Title: Oryza sativa Hydroxypyruvate reductase (B1370C05.18-1)

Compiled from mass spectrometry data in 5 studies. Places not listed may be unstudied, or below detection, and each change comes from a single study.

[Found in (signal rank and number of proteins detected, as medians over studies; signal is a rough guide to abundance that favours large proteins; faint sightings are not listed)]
leaf — #120 of 7700 (4 studies, 29 to 2700)
seedling — #140 of 4200 (1 study)

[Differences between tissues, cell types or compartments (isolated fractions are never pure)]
seed vs leaf [Oryza sativa]: 4.5-fold lower (n=3)